## PDHB – Pyruvate dehydrogenase E1 component subunit beta, mitochondrial, Bos taurus

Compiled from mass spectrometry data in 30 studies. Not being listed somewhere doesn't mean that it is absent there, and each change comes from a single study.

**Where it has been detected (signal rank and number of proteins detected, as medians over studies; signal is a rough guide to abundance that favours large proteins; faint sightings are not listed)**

* sperm | rank 120 of 1700 (3 studies, 120 to 150)
* 8-12 cell embryo | rank 130 of 1600 (1 study)
* 4-6 cell embryo | rank 150 of 1600 (1 study)
* kidney | rank 330 of 5200 (1 study)
* embryo | rank 190 of 1700 (1 study)
* longissimus thoracis muscle | rank 120 of 600 (1 study)
* skeletal muscle | rank 160 of 940 (1 study)
* blastocyst | rank 240 of 2200 (2 studies, 180 to 300)
* cerebral cortex | rank 190 of 1200 (1 study)
* arcuate nucleus | rank 370 of 4300 (1 study)
* rumen wall | rank 150 of 560 (1 study)
* myoblasts | rank 600 of 4800 (1 study)
* anterior pituitary | rank 580 of 3800 (1 study)
* submandibular gland | rank 560 of 3100 (1 study)
* granulosa cells | rank 670 of 4100 (1 study)
* rumen epithelium | rank 590 of 3000 (1 study)
* corpus luteum | rank 540 of 1700 (1 study)
* oocytes | rank 430 of 840 (1 study)
* liver | rank 410 of 720 (1 study)
* peripheral blood lymphocytes | rank 890 of 1900 (1 study)
* soft palate epithelial cells (Bos taurus with Foot-and-mouth disease virus) | rank 1000 of 2400 (1 study)
* milk somatic cells | rank 810 of 1500 (1 study)
* testis | rank 1400 of 4400 (1 study)
* cumulus cells | rank 1100 of 2100 (1 study)
* endometrial epithelial cells | rank 1000 of 1700 (1 study)
* MDBK cells (Bos taurus with Caprine alphaherpesvirus 1) | rank 1700 of 3100 (1 study)
* MDBK cells | rank 1700 of 3100 (1 study)

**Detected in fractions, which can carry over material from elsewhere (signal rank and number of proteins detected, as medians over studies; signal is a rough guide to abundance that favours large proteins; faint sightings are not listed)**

* heart, mitochondria | rank 38 of 3500 (1 study)
* retinal rod outer segment discs, membranes | rank 84 of 380 (1 study)
* rod outer segments, membranes | rank 540 of 2900 (1 study)
* oviduct, decellularized extracellular matrix | rank 490 of 2500 (1 study)

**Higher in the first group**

* corpus luteum of German Fleckvieh dairy cows; estrous cycle day 8-12 vs day 5-7: 1.7x (n=8)
* corpus luteum of German Fleckvieh dairy cows; pregnancy month >7 vs month 1-2: 1.9x (n=8)
* primary bovine myoblast lines derived from skeletal muscle and expanded in culture; conventional differentiation medium vs undifferentiated myoblasts in myoblast medium: 1.6x (n=2)